Small molecules identified in mouse pancreas

Whole pancreas was taken from mice in a study of how a single intraperitoneal injection of ampicillin, vancomycin or saline affects metabolites and gut bacteria across the body, with tissue collected one or six days after dosing. Methanol extracts of tissue homogenates were analysed by reverse-phase liquid chromatography with tandem mass spectrometry in positive ion mode, and compounds were named by matching fragment spectra to reference libraries. Samples from all treatment groups and time points are combined here.

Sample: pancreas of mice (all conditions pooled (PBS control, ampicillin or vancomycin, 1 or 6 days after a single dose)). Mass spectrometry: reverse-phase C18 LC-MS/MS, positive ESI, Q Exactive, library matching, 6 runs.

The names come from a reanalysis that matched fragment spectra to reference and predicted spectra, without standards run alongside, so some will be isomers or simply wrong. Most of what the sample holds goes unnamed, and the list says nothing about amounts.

- Ergothioneine	seen in 6 of 6 runs
- Glycerophosphocholine	seen in 5 of 6 runs
- Lumichrome	seen in 5 of 6 runs
- N6-Succinyladenosine	seen in 5 of 6 runs
- Aminobenzoyl-glutamic acid	seen in 4 of 6 runs
- 5-Methyltetrahydrofolic acid	seen in 3 of 6 runs
- Pantothenic acid	seen in 3 of 6 runs
- Riboflavin	seen in 3 of 6 runs
- Adenosine	seen in 2 of 6 runs

Several B-vitamin compounds and their breakdown products were matched, including riboflavin and its photoproduct lumichrome, pantothenic acid, 5-methyltetrahydrofolate and the folate catabolite aminobenzoyl-glutamate. Ergothioneine, which mammals cannot make and take up from the diet, was matched in every run where a name was assigned.